**hspd1.L – 60 kDa heat shock protein, mitochondrial in Xenopus laevis**

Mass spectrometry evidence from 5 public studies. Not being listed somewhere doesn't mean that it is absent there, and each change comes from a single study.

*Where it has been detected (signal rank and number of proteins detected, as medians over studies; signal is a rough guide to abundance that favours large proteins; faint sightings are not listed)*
- oocytes; no. 100 of 5100 (1 study)
- blastomeres; no. 25 of 100 (1 study)
- animal cap blastomeres; no. 120 of 740 (1 study)

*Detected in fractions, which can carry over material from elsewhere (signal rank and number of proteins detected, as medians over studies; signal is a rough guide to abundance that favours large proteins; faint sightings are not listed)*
- D11 blastomere, aspirated subcellular portion; no. 230 of 1200 (1 study)
- egg extract, sucrose gradient fraction; no. 370 of 2000 (1 study)